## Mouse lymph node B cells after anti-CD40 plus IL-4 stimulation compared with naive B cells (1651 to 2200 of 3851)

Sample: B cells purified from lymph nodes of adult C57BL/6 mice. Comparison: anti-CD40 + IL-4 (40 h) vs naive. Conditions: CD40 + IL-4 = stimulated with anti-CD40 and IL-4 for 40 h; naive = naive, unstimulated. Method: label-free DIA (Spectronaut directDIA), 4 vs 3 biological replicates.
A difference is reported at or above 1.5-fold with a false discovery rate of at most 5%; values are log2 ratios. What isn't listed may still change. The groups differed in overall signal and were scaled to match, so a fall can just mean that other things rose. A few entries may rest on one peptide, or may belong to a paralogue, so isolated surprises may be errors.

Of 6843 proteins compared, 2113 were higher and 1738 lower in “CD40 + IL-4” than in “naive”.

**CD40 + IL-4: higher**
- Cenpq — +1.5, 4/4 agree
- H2-Ab1 — +1.5, 4/4 agree
- Wbp4 — +1.5, 4/4 agree
- Crcp — +1.5, 4/4 agree
- Mafg — +1.5, 4/4 agree
- Slc1a5 — +1.5, 4/4 agree
- Spout1 — +1.5, 4/4 agree
- Htatip2 — +1.5, 4/4 agree
- Ammecr1 — +1.5, 4/4 agree
- Sfmbt1 — +1.5, 4/4 agree
- Znf787 — +1.5, 4/4 agree
- Nkapd1 — +1.5, 4/4 agree
- Fundc2 — +1.5, 4/4 agree
- Thada — +1.4, 4/4 agree
- Retreg1 — +1.4, 4/4 agree
- Sepsecs — +1.4, 4/4 agree
- Nbn — +1.4, 4/4 agree
- Aurkaip1 — +1.4, 4/4 agree
- Trpc4ap — +1.4, 4/4 agree
- Eef1g — +1.4, 4/4 agree
- Os9 — +1.4, 4/4 agree
- Tti1 — +1.4, 4/4 agree
- Rdh11 — +1.4, 4/4 agree
- Ormdl2 — +1.4, 4/4 agree
- Eef1akmt1 — +1.4, 4/4 agree
- Canx — +1.4, 4/4 agree
- Cdc27 — +1.4, 4/4 agree
- Ndc1 — +1.4, 4/4 agree
- Umps — +1.4, 4/4 agree
- Ncln — +1.4, 4/4 agree
- Rpl36a — +1.4, 4/4 agree
- Npm1 — +1.4, 4/4 agree
- Stambp — +1.4, 4/4 agree
- Paics — +1.4, 4/4 agree
- Mrps15 — +1.4, 4/4 agree
- Znf106 — +1.4, 4/4 agree
- Gadd45gip1 — +1.4, 4/4 agree
- Polr1g — +1.4, 4/4 agree
- Rps26 — +1.4, 4/4 agree
- Kdelr2 — +1.4, 4/4 agree
- Prdx4 — +1.4, 4/4 agree
- Smn1 — +1.4, 4/4 agree
- Rbms1 — +1.4, 4/4 agree
- Panx1 — +1.4, 4/4 agree
- Eral1 — +1.4, 4/4 agree
- Rreb1 — +1.4, 4/4 agree
- Hax1 — +1.4, 4/4 agree
- Med7 — +1.4, 4/4 agree
- Rpl28 — +1.4, 4/4 agree
- Rwdd4 — +1.4, 4/4 agree
- Pcyt2 — +1.4, 4/4 agree
- Ipo5 — +1.4, 4/4 agree
- Casd1 — +1.4, 4/4 agree
- Ero1b — +1.4, 4/4 agree
- Timm21 — +1.4, 4/4 agree
- Ythdf2 — +1.4, 4/4 agree
- Nol8 — +1.4, 4/4 agree
- Kdm8 — +1.4, 4/4 agree
- Nxn — +1.4, 4/4 agree
- Cnr2 — +1.4, 4/4 agree
- Gusb — +1.4, 4/4 agree
- H2-Aa — +1.4, 4/4 agree
- Tbl2 — +1.4, 4/4 agree
- Naa10 — +1.4, 4/4 agree
- Ly6e — +1.4, 4/4 agree
- R3hdm1 — +1.4, 4/4 agree
- Ppil3 — +1.4, 4/4 agree
- Tdg — +1.4, 4/4 agree
- Erc1 — +1.4, 4/4 agree
- Csnk1g1 — +1.4, 4/4 agree
- Kptn — +1.4, 4/4 agree
- Reep4 — +1.4, 4/4 agree
- Ankrd46 — +1.4, 4/4 agree
- Clptm1 — +1.4, 4/4 agree
- Epm2aip1 — +1.4, 4/4 agree
- Decr2 — +1.4, 4/4 agree
- Mrpl12 — +1.4, 4/4 agree
- Ccdc167 — +1.4, 4/4 agree
- Eif3j2 — +1.4, 4/4 agree
- Fam162a — +1.4, 4/4 agree
- Galnt12 — +1.4, 4/4 agree
- Dph5 — +1.4, 4/4 agree
- Ufm1 — +1.4, 4/4 agree
- Sel1l — +1.4, 4/4 agree
- Prr14l — +1.4, 4/4 agree
- Ahsa2 — +1.4, 4/4 agree
- Eif4a1 — +1.4, 4/4 agree
- Ivns1abp — +1.4, 4/4 agree
- Ice2 — +1.4, 4/4 agree
- Fkbp8 — +1.4, 4/4 agree
- Spart — +1.4, 4/4 agree
- Pa2g4 — +1.4, 4/4 agree
- Ddx49 — +1.4, 4/4 agree
- Zhx1 — +1.4, 4/4 agree
- Trdmt1 — +1.4, 4/4 agree
- Sqstm1 — +1.4, 4/4 agree
- Elovl5 — +1.4, 4/4 agree
- Hspa9 — +1.4, 4/4 agree
- Dhx30 — +1.4, 4/4 agree
- Med22 — +1.4, 4/4 agree
- Mutyh — +1.4, 4/4 agree
- Tm9sf1 — +1.4, 4/4 agree
- Riok3 — +1.4, 4/4 agree
- Ell — +1.4, 4/4 agree
- Cradd — +1.3, 4/4 agree
- Eif4g1 — +1.3, 4/4 agree
- Ppa1 — +1.3, 4/4 agree
- Nt5dc3 — +1.3, 4/4 agree
- Zcchc7 — +1.3, 4/4 agree
- Pcyox1l — +1.3, 4/4 agree
- Iars1 — +1.3, 4/4 agree
- Zw10 — +1.3, 4/4 agree
- Bloc1s5 — +1.3, 4/4 agree
- Kifbp — +1.3, 4/4 agree
- Rpap1 — +1.3, 4/4 agree
- Mphosph10 — +1.3, 4/4 agree
- Rasa4 — +1.3, 4/4 agree
- Slfn2 — +1.3, 4/4 agree
- Nampt — +1.3, 4/4 agree
- Ccdc86 — +1.3, 4/4 agree
- G3bp1 — +1.3, 4/4 agree
- Dnajc19 — +1.3, 4/4 agree
- Ireb2 — +1.3, 4/4 agree
- Acad11 — +1.3, 4/4 agree
- Trip4 — +1.3, 4/4 agree
- Psme3 — +1.3, 4/4 agree
- Mrps18a — +1.3, 4/4 agree
- Orc5 — +1.3, 4/4 agree
- Acaca — +1.3, 4/4 agree
- Noc2l — +1.3, 4/4 agree
- Atp1b3 — +1.3, 4/4 agree
- Lrpap1 — +1.3, 4/4 agree
- Tnip1 — +1.3, 4/4 agree
- Mtmr14 — +1.3, 4/4 agree
- Mrpl27 — +1.3, 4/4 agree
- Sumo2 — +1.3, 4/4 agree
- Lin7c — +1.3, 4/4 agree
- Pdxdc1 — +1.3, 4/4 agree
- Elp4 — +1.3, 4/4 agree
- Gnl3 — +1.3, 4/4 agree
- Fau — +1.3, 4/4 agree
- Rabggtb — +1.3, 4/4 agree
- Nob1 — +1.3, 4/4 agree
- Traf7 — +1.3, 4/4 agree
- Mtf1 — +1.3, 3/3 agree
- Bdh1 — +1.3, 4/4 agree
- Psmf1 — +1.3, 4/4 agree
- Bbx — +1.3, 4/4 agree
- Mlh1 — +1.3, 4/4 agree
- Usp34 — +1.3, 4/4 agree
- Fbxl15 — +1.3, 4/4 agree
- Nop53 — +1.3, 4/4 agree
- Tbc1d22b — +1.3, 4/4 agree
- Hspa13 — +1.3, 4/4 agree
- Tor1aip2 — +1.3, 4/4 agree
- Atp5pf — +1.3, 4/4 agree
- Slfn8 — +1.3, 4/4 agree
- Erg28 — +1.3, 4/4 agree
- Rab27a — +1.3, 4/4 agree
- Efl1 — +1.3, 4/4 agree
- Mybbp1a — +1.3, 4/4 agree
- Chst10 — +1.3, 4/4 agree
- Wdfy2 — +1.3, 4/4 agree
- Atxn2 — +1.3, 4/4 agree
- Wdr36 — +1.3, 4/4 agree
- Rb1 — +1.3, 4/4 agree
- Eif5b — +1.3, 4/4 agree
- Utp20 — +1.3, 4/4 agree
- Chchd4 — +1.3, 4/4 agree
- Yipf3 — +1.3, 4/4 agree
- Rpf2 — +1.3, 4/4 agree
- Mrpl2 — +1.3, 4/4 agree
- Prkra — +1.3, 4/4 agree
- Psmg2 — +1.3, 4/4 agree
- Ttc39b — +1.3, 4/4 agree
- Sft2d2 — +1.3, 4/4 agree
- Metap2 — +1.3, 4/4 agree
- Ascc3 — +1.3, 4/4 agree
- Ammecr1l — +1.3, 4/4 agree
- Wdr75 — +1.3, 4/4 agree
- Mrpl34 — +1.3, 4/4 agree
- Wdr6 — +1.3, 4/4 agree
- Dhrs1 — +1.3, 4/4 agree
- Nsa2 — +1.3, 4/4 agree
- Zfp36l1 — +1.3, 4/4 agree
- Sdad1 — +1.3, 4/4 agree
- Tmco4 — +1.3, 4/4 agree
- Cdc34 — +1.3, 4/4 agree
- Abcd3 — +1.3, 4/4 agree
- Dpagt1 — +1.3, 4/4 agree
- Rrp12 — +1.3, 4/4 agree
- Galk1 — +1.3, 4/4 agree
- Rps6ka1 — +1.3, 4/4 agree
- Senp3 — +1.3, 4/4 agree
- Ttn — +1.3, 4/4 agree
- Nup50 — +1.3, 4/4 agree
- Ktn1 — +1.3, 4/4 agree
- Rad18 — +1.3, 4/4 agree
- Stim2 — +1.3, 4/4 agree
- Phyh — +1.3, 4/4 agree
- Vamp8 — +1.3, 4/4 agree
- Rfc4 — +1.3, 4/4 agree
- Spen — +1.3, 4/4 agree
- Klhl9 — +1.3, 4/4 agree
- Tprn — +1.3, 4/4 agree
- Pdk2 — +1.3, 3/3 agree
- L3mbtl2 — +1.3, 4/4 agree
- Tbce — +1.3, 4/4 agree
- Aldh18a1 — +1.3, 4/4 agree
- Slamf6 — +1.2, 4/4 agree
- Naa40 — +1.2, 4/4 agree
- Dennd4a — +1.2, 4/4 agree
- Ldha — +1.2, 4/4 agree
- Metap1 — +1.2, 4/4 agree
- Bop1 — +1.2, 4/4 agree
- Mrpl13 — +1.2, 4/4 agree
- Ddx21 — +1.2, 4/4 agree
- Ino80b — +1.2, 4/4 agree
- Mrpl50 — +1.2, 4/4 agree
- Ciapin1 — +1.2, 4/4 agree
- Alcam — +1.2, 4/4 agree
- Ppfibp2 — +1.2, 4/4 agree
- Mtf2 — +1.2, 4/4 agree
- Eif3h — +1.2, 4/4 agree
- Hsp90b1 — +1.2, 4/4 agree
- Snrpg — +1.2, 4/4 agree
- Clasrp — +1.2, 4/4 agree
- Phax — +1.2, 4/4 agree
- Utp4 — +1.2, 4/4 agree
- Gorasp1 — +1.2, 4/4 agree
- Tbc1d7 — +1.2, 2/2 agree
- Agap3 — +1.2, 4/4 agree
- Pdf — +1.2, 4/4 agree
- Nudcd2 — +1.2, 4/4 agree
- Mtnap1 — +1.2, 4/4 agree
- Eif3i — +1.2, 4/4 agree
- Utp14a — +1.2, 4/4 agree
- Otulin — +1.2, 4/4 agree
- Tgs1 — +1.2, 4/4 agree
- Rpl19 — +1.2, 4/4 agree
- Pygo2 — +1.2, 4/4 agree
- Sra1 — +1.2, 4/4 agree
- Ogfr — +1.2, 4/4 agree
- Ppat — +1.2, 4/4 agree
- Mbd3 — +1.2, 4/4 agree
- Rps19 — +1.2, 4/4 agree
- Ptpmt1 — +1.2, 4/4 agree
- Ddx24 — +1.2, 4/4 agree
- Rplp2 — +1.2, 4/4 agree
- Pgk1 — +1.2, 4/4 agree
- Mrps22 — +1.2, 4/4 agree
- Rpl3 — +1.2, 4/4 agree
- Rpl17 — +1.2, 4/4 agree
- Tbl3 — +1.2, 4/4 agree
- Mrpl19 — +1.2, 4/4 agree
- Trmt10a — +1.2, 4/4 agree
- Ankmy2 — +1.2, 4/4 agree
- Cdk2 — +1.2, 4/4 agree
- Pgam5 — +1.2, 4/4 agree
- Gabarapl2 — +1.2, 4/4 agree
- Smarcad1 — +1.2, 4/4 agree
- Nat10 — +1.2, 4/4 agree
- Nme1 — +1.2, 4/4 agree
- Zfp26 — +1.2, 4/4 agree
- Sfr1 — +1.2, 4/4 agree
- Gins2 — +1.2, 4/4 agree
- Psen1 — +1.2, 4/4 agree
- Yars2 — +1.2, 4/4 agree
- Peak1 — +1.2, 4/4 agree
- Rpl34 — +1.2, 4/4 agree
- Creld2 — +1.2, 4/4 agree
- Eif2ak2 — +1.2, 4/4 agree
- Tmc8 — +1.2, 4/4 agree
- Sugp2 — +1.2, 4/4 agree
- Mgat2 — +1.2, 4/4 agree

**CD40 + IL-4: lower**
- Gimap1 — -1.3, 4/4 agree
- Pcmt1 — -1.3, 4/4 agree
- Nudt15 — -1.3, 4/4 agree
- Plcg2 — -1.3, 4/4 agree
- Fxn — -1.3, 3/3 agree
- Card11 — -1.3, 4/4 agree
- Stk26 — -1.3, 4/4 agree
- Cnrip1 — -1.3, 4/4 agree
- Glud1 — -1.3, 4/4 agree
- Gnpda2 — -1.3, 4/4 agree
- Mndal — -1.3, 4/4 agree
- Ugp2 — -1.3, 4/4 agree
- Tbc1d9b — -1.3, 4/4 agree
- Ifi203 — -1.3, 4/4 agree
- Strn — -1.3, 4/4 agree
- Hmgb2 — -1.3, 4/4 agree
- Cycs — -1.3, 4/4 agree
- Gtpbp3 — -1.3, 4/4 agree
- Borcs6 — -1.3, 4/4 agree
- Ppp1r11 — -1.3, 4/4 agree
- Slc25a42 — -1.3, 3/3 agree
- Pfkfb2 — -1.3, 3/3 agree
- Arap1 — -1.3, 4/4 agree
- Ptpn6 — -1.3, 4/4 agree
- Wdr91 — -1.3, 4/4 agree
- Rasa3 — -1.3, 4/4 agree
- Bles03 — -1.3, 4/4 agree
- Tmod3 — -1.3, 4/4 agree
- Wdr24 — -1.3, 4/4 agree
- Bacc1 — -1.3, 4/4 agree
- Abhd17b — -1.3, 4/4 agree
- Eci1 — -1.3, 4/4 agree
- Cisd2 — -1.3, 4/4 agree
- Tma7 — -1.3, 4/4 agree
- Trmt11 — -1.3, 4/4 agree
- Sord — -1.3, 4/4 agree
- Arhgap25 — -1.3, 4/4 agree
- Psmd5 — -1.3, 4/4 agree
- Dop1b — -1.3, 4/4 agree
- Ccm2 — -1.3, 4/4 agree
- Hacd3 — -1.3, 4/4 agree
- Abhd17a — -1.3, 4/4 agree
- Ralgps2 — -1.3, 4/4 agree
- Uncharacterized protein C1orf50 homolog (Q5EBG8) — -1.3, 3/3 agree
- Brd9 — -1.3, 4/4 agree
- Uprt — -1.3, 4/4 agree
- Nme3 — -1.3, 4/4 agree
- Arhgap15 — -1.3, 4/4 agree
- Foxo1 — -1.3, 4/4 agree
- Iah1 — -1.3, 4/4 agree
- Evi2b — -1.3, 4/4 agree
- Ggps1 — -1.3, 4/4 agree
- Rad23a — -1.3, 4/4 agree
- Nr2c2 — -1.3, 4/4 agree
- Ppox — -1.3, 4/4 agree
- Arpc5 — -1.3, 4/4 agree
- Aldh4a1 — -1.3, 4/4 agree
- Apbb1ip — -1.3, 4/4 agree
- Rdh14 — -1.3, 4/4 agree
- Btg1 — -1.3, 4/4 agree
- Dynll2 — -1.3, 4/4 agree
- Nudt16l1 — -1.3, 4/4 agree
- Crlf3 — -1.3, 4/4 agree
- Pxdc1 — -1.3, 3/3 agree
- Gimap5 — -1.3, 4/4 agree
- Sephs1 — -1.3, 4/4 agree
- Xaf1 — -1.3, 4/4 agree
- Lax1 — -1.3, 4/4 agree
- Anxa2 — -1.3, 4/4 agree
- Ccdc71 — -1.3, 4/4 agree
- Ttpal — -1.3, 4/4 agree
- H4c1 — -1.3, 4/4 agree
- Pbxip1 — -1.3, 4/4 agree
- Unkl — -1.3, 4/4 agree
- Dr1 — -1.3, 4/4 agree
- Nfatc2ip — -1.3, 4/4 agree
- Dhx34 — -1.3, 4/4 agree
- Tcea1 — -1.3, 4/4 agree
- Mettl26 — -1.2, 4/4 agree
- Dpy30 — -1.2, 4/4 agree
- Acp6 — -1.2, 4/4 agree
- Acot13 — -1.2, 4/4 agree
- Iqgap1 — -1.2, 4/4 agree
- Hsh2d — -1.2, 4/4 agree
- Nrm — -1.2, 4/4 agree
- Map4k4 — -1.2, 4/4 agree
- Flna — -1.2, 4/4 agree
- Serpinb6 — -1.2, 4/4 agree
- Dnajb4 — -1.2, 4/4 agree
- Slc25a11 — -1.2, 4/4 agree
- Cd47 — -1.2, 4/4 agree
- Cryzl2 — -1.2, 4/4 agree
- Ankfy1 — -1.2, 4/4 agree
- Derpc — -1.2, 4/4 agree
- Hnrnpul1 — -1.2, 4/4 agree
- Snx4 — -1.2, 4/4 agree
- Nhej1 — -1.2, 4/4 agree
- Acot9 — -1.2, 4/4 agree
- Ptms — -1.2, 4/4 agree
- Wbp2 — -1.2, 4/4 agree
- Cnpy4 — -1.2, 4/4 agree
- Abhd11 — -1.2, 4/4 agree
- Ptbp3 — -1.2, 4/4 agree
- Herc4 — -1.2, 4/4 agree
- Ggct — -1.2, 4/4 agree
- Trim65 — -1.2, 4/4 agree
- Tmem175 — -1.2, 4/4 agree
- Ercc4 — -1.2, 4/4 agree
- Lrrk2 — -1.2, 4/4 agree
- Aida — -1.2, 4/4 agree
- Rnf170 — -1.2, 4/4 agree
- Mynn — -1.2, 4/4 agree
- Gbp4 — -1.2, 4/4 agree
- Cd72 — -1.2, 4/4 agree
- Gtf2a1 — -1.2, 4/4 agree
- Myo1c — -1.2, 4/4 agree
- Xpc — -1.2, 4/4 agree
- Esrra — -1.2, 4/4 agree
- Dek — -1.2, 4/4 agree
- Pou2f1 — -1.2, 4/4 agree
- Psmb9 — -1.2, 4/4 agree
- Ighv1-69 — -1.2, 4/4 agree
- Tec — -1.2, 4/4 agree
- Mob1b — -1.2, 4/4 agree
- Inpp4b — -1.2, 4/4 agree
- Dnajc9 — -1.2, 4/4 agree
- Gbe1 — -1.2, 4/4 agree
- Echs1 — -1.2, 4/4 agree
- Rufy3 — -1.2, 4/4 agree
- Mapk14 — -1.2, 4/4 agree
- Arhgef1 — -1.2, 4/4 agree
- Slc25a12 — -1.2, 4/4 agree
- Smap2 — -1.2, 4/4 agree
- Vars2 — -1.2, 4/4 agree
- Plcl2 — -1.2, 4/4 agree
- Ester hydrolase C11orf54 homolog (Q91V76) — -1.2, 4/4 agree
- Selenof — -1.2, 4/4 agree
- Sdf2 — -1.2, 4/4 agree
- Tra2b — -1.2, 4/4 agree
- Uck1 — -1.2, 4/4 agree
- Hmgb1 — -1.2, 4/4 agree
- Sipa1 — -1.2, 4/4 agree
- Wdr81 — -1.2, 4/4 agree
- Nol12 — -1.2, 4/4 agree
- Cntrl — -1.2, 4/4 agree
- Capza1 — -1.2, 4/4 agree
- Esyt1 — -1.2, 4/4 agree
- Pank2 — -1.2, 4/4 agree
- Dgkz — -1.2, 4/4 agree
- Gstp1 — -1.2, 4/4 agree
- Agap2 — -1.2, 4/4 agree
- Capg — -1.2, 4/4 agree
- Hvcn1 — -1.2, 4/4 agree
- Dpf2 — -1.2, 4/4 agree
- Dusp15 — -1.2, 3/3 agree
- Bphl — -1.2, 4/4 agree
- Ago2 — -1.2, 4/4 agree
- Dennd6a — -1.2, 4/4 agree
- Tbc1d14 — -1.2, 4/4 agree
- Nme7 — -1.2, 4/4 agree
- Traf3ip3 — -1.2, 4/4 agree
- Ap5z1 — -1.2, 4/4 agree
- Fkbp11 — -1.2, 4/4 agree
- Akr1b1 — -1.2, 4/4 agree
- Xpa — -1.2, 4/4 agree
- Coro7 — -1.2, 4/4 agree
- Sephs2 — -1.2, 4/4 agree
- Cmtr1 — -1.2, 4/4 agree
- Pafah1b3 — -1.2, 4/4 agree
- Phf20l1 — -1.2, 4/4 agree
- Arl1 — -1.2, 4/4 agree
- Kat6b — -1.2, 4/4 agree
- Rcsd1 — -1.2, 4/4 agree
- Osbpl5 — -1.2, 4/4 agree
- Gatd3 — -1.2, 4/4 agree
- Msh3 — -1.2, 4/4 agree
- Lrch1 — -1.2, 4/4 agree
- Bloc1s3 — -1.2, 4/4 agree
- Eml4 — -1.2, 4/4 agree
- Mlycd — -1.2, 4/4 agree
- Kdsr — -1.2, 4/4 agree
- Fyttd1 — -1.2, 4/4 agree
- Pnp — -1.2, 4/4 agree
- Dpp7 — -1.2, 4/4 agree
- Pik3r1 — -1.2, 4/4 agree
- Epc1 — -1.2, 4/4 agree
- Bin2 — -1.2, 4/4 agree
- Rmdn1 — -1.2, 4/4 agree
- Cep44 — -1.2, 4/4 agree
- Ostc — -1.2, 4/4 agree
- Cdkn2aip — -1.2, 4/4 agree
- Pot1 — -1.2, 4/4 agree
- Adss1 — -1.2, 4/4 agree
- Fyn — -1.2, 4/4 agree
- Tmem63a — -1.2, 4/4 agree
- Rpia — -1.2, 4/4 agree
- Arl8b — -1.2, 4/4 agree
- Dis3l — -1.2, 4/4 agree
- Ctdsp1 — -1.2, 4/4 agree
- mt-Nd2 — -1.1, 4/4 agree
- Slc44a2 — -1.1, 4/4 agree
- Tfam — -1.1, 4/4 agree
- Nfic — -1.1, 4/4 agree
- Taf4 — -1.1, 4/4 agree
- Iba57 — -1.1, 4/4 agree
- Ppp6r2 — -1.1, 4/4 agree
- Mlxip — -1.1, 4/4 agree
- Selenoh — -1.1, 4/4 agree
- Snx30 — -1.1, 4/4 agree
- Ppa2 — -1.1, 4/4 agree
- Stx16 — -1.1, 4/4 agree
- Cwf19l1 — -1.1, 4/4 agree
- Rac1 — -1.1, 4/4 agree
- Srd5a3 — -1.1, 4/4 agree
- Utp23 — -1.1, 4/4 agree
- Prkag1 — -1.1, 4/4 agree
- Sdhc — -1.1, 4/4 agree
- Vps26c — -1.1, 4/4 agree
- Mbd2 — -1.1, 4/4 agree
- Tpk1 — -1.1, 4/4 agree
- Des — -1.1, 4/4 agree
- Vcl — -1.1, 4/4 agree
- Tbc1d13 — -1.1, 4/4 agree
- Cdpf1 — -1.1, 3/3 agree
- Grk2 — -1.1, 4/4 agree
- Mplkip — -1.1, 4/4 agree
- Coro1a — -1.1, 4/4 agree
- Setd1b — -1.1, 4/4 agree
- Rab1b — -1.1, 4/4 agree
- Dock11 — -1.1, 4/4 agree
- Ak3 — -1.1, 4/4 agree
- Btk — -1.1, 4/4 agree
- Mtnd1 — -1.1, 4/4 agree
- Cyfip2 — -1.1, 4/4 agree
- Ptpn7 — -1.1, 4/4 agree
- Gstk1 — -1.1, 4/4 agree
- Pds5b — -1.1, 4/4 agree
- Spice1 — -1.1, 4/4 agree
- Plgrkt — -1.1, 4/4 agree
- Agpat1 — -1.1, 4/4 agree
- Prkacb — -1.1, 4/4 agree
- Znf276 — -1.1, 3/3 agree
- Pld4 — -1.1, 4/4 agree
- Ubb/Ubc — -1.1, 4/4 agree
- Fyco1 — -1.1, 4/4 agree
- Igkv9-120 — -1.1, 4/4 agree
- Isca2 — -1.1, 4/4 agree
- Mboat7 — -1.1, 4/4 agree
- Ehd4 — -1.1, 4/4 agree
- Gatd1 — -1.1, 4/4 agree
- Ankrd13a — -1.1, 4/4 agree
- Naxe — -1.1, 4/4 agree
- Fam98c — -1.1, 4/4 agree
- Mical1 — -1.1, 4/4 agree
- Coro1b — -1.1, 4/4 agree
- Prkd2 — -1.1, 4/4 agree
- Mtmr6 — -1.1, 4/4 agree
- Apex1 — -1.1, 4/4 agree
- Anxa7 — -1.1, 4/4 agree
- Ciz1 — -1.1, 4/4 agree
- Adcy7 — -1.1, 4/4 agree
- Prpsap2 — -1.1, 4/4 agree
- Ccdc134 — -1.1, 4/4 agree
- Sec11a — -1.1, 4/4 agree
- Def6 — -1.1, 4/4 agree
- Stk38 — -1.1, 4/4 agree
- Pdhb — -1.1, 4/4 agree
- Rfx1 — -1.1, 4/4 agree
- Sdr39u1 — -1.1, 4/4 agree
- Amdhd2 — -1.1, 4/4 agree
- Dnm2 — -1.1, 4/4 agree
- Fhod1 — -1.1, 4/4 agree
- Rps6ka3 — -1.1, 4/4 agree
- Prkar1a — -1.1, 4/4 agree
- H2bc7 — -1.1, 4/4 agree